Title: ATPase, H+ transporting, lysosomal accessory protein 1 (ATP6AP1) in Equus caballus

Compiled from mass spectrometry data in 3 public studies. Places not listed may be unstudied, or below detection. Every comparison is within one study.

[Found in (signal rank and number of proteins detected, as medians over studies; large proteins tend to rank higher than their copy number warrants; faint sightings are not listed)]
- synovial fluid  rank 450 of 670 (1 study)
- left ventricle  rank 2600 of 4500 (1 study)
- right ventricle  rank 2900 of 4600 (1 study)
- left atrium  rank 2900 of 4500 (1 study)
- superficial digital flexor tendon  rank 2900 of 4600 (1 study)
- right atrium  rank 3000 of 4800 (1 study)